# Arabidopsis thaliana RABA4A (Ras-related protein RABA4a)

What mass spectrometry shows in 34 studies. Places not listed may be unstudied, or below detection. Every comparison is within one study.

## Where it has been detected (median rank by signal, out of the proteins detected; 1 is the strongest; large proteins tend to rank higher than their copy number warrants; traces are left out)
- seed | rank 1100 of 7800 (1 study)
- leaf epidermis (Arabidopsis thaliana with Fusarium graminearum) | rank 770 of 3600 (1 study)
- leaf epidermis | rank 1000 of 3700 (1 study)
- root | rank 1400 of 5700 (6 studies, 880 to 4300)
- cultured cells | rank 1600 of 5100 (2 studies, 780 to 2400)
- whole plant | rank 1800 of 4600 (5 studies, 1400 to 3700)
- seedling | rank 2200 of 4900 (12 studies, middle half 1800 to 3000)
- shoot | rank 2300 of 5200 (4 studies, 1300 to 3900)
- cell suspension culture | rank 2500 of 4800 (1 study)

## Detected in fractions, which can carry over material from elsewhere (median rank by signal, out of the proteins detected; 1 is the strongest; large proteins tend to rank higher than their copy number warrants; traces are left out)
- leaf, membranes | rank 520 of 2600 (1 study)
- cultured cells, clathrin-coated vesicles | rank 850 of 3400 (1 study)
- root, plasma membrane | rank 1400 of 4800 (1 study)

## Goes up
- imbibed (48 h) vs after-ripened seeds, monosomal fraction [seeds of Arabidopsis thaliana accession Col-0]: 10x (n=3)
- imbibed (48 h) vs after-ripened seeds, monosomal fraction [seeds of Arabidopsis thaliana accession Cvi-0]: 3.3x (n=3)
- nitrogen starvation vs control with nitrogen [Arabidopsis thaliana Col-0 plants]: 1.6x (n=4)
- nitrogen starvation vs control with nitrogen, in atg5 knockout [Arabidopsis thaliana plants]: 2x (n=4)

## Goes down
- Cvi-0 vs Col-0, imbibed seeds, monosomal fraction [seeds of Arabidopsis thaliana accession Cvi-0 vs seeds of Arabidopsis thaliana accession Col-0]: 2.1x (n=3)
- carbon starvation vs control with carbon [Arabidopsis thaliana Col-0 plants]: 1.6x (n=4)

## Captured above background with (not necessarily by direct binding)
- BIN2-YFP-TurboID vs YFP-YFP-TurboID proximity labeling [transgenic Arabidopsis thaliana seedlings expressing TurboID fusions, grown 16 days on 14N or 15N medium]: 4x (n=2)
- SWP73A-YFP pull-down vs YFP-only control [anti-GFP pull-downs from three-week-old Arabidopsis thaliana plants]: 2.6x (n=6)

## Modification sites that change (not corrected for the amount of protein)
- K13 ubiquitination (K-ε-GG) (Q9FJN8): dexamethasone (10 µM, 6 h, VND7 induction) vs mock, in VND7-VP16-GR line [10-day-old Arabidopsis thaliana seedlings]: quantified only in VND7 mock (n=4)